== Ceramides, hexosylceramides and cholesteryl esters in extracellular vesicles from human frontal cortex of older men without dementia ==

Extracellular vesicles were isolated from post-mortem frontal cortex of older men without dementia. Collagenase-loosened tissue was cleared by stepwise centrifugation, and vesicles were collected from a sucrose density gradient. Lipids were measured by direct-infusion high-resolution mass spectrometry in positive mode without derivatization, which here captures ceramides, hexosylceramides and cholesteryl esters.

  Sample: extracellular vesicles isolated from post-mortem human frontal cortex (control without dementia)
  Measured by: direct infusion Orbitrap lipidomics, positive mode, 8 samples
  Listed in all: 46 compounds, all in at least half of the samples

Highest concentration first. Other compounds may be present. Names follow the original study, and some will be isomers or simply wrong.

  HexCer 38:2;O2
  Cer 36:1;O2
  HexCer 42:2;O2
  Cer 36:2;O2
  Cer 38:1;O2
  Cer 42:2;O2
  HexCer 35:2;O2
  HexCer 44:2;O2
  HexCer 42:1;O2
  CE 18:2
  Cer 34:1;O2
  HexCer 36:1;O2
  CE 18:1
  CE 20:4
  HexCer 42:3;O2
  HexCer 33:1;O2
  Cer 18:1;O2/24:0
  Cer 40:1;O2
  Cer 38:2;O2
  Hex2Cer 28:0;O2
  HexCer 43:1;O2
  Cer 42:3;O2
  Hex2Cer 43:0;O2
  HexCer 41:1;O2
  Cer 32:0;O2
  Cer 36:0;O2
  Cer 34:0;O2
  CE 16:0
  CE 16:1
  Cer 40:2;O2
  HexCer 41:2;O2
  CE 22:6
  HexCer 40:1;O2
  HexCer 44:3;O2
  Cer 41:1;O2
  Cer 24:0;O2
  Cer 41:2;O2
  HexCer 38:1;O2 | detected in 7 of 8
  HexCer 40:2;O2
  Hex2Cer 42:2;O2
  Cer 44:2;O2 | detected in 7 of 8
  HexCer 36:2;O2 | detected in 7 of 8
  Cer 37:1;O2
  Cer 30:1;O2 | detected in 7 of 8
  Hex2Cer 36:1;O2 | detected in 5 of 8
  HexCer 44:1;O2 | detected in 6 of 8

Hexosylceramides and ceramides with 36- to 42-carbon sum compositions dominate, led by HexCer 38:2;O2 and Cer 36:1;O2. In brain, hexosylceramide is largely the myelin lipid galactosylceramide. Species are assigned at sum-composition level from direct infusion, so isomers are not resolved.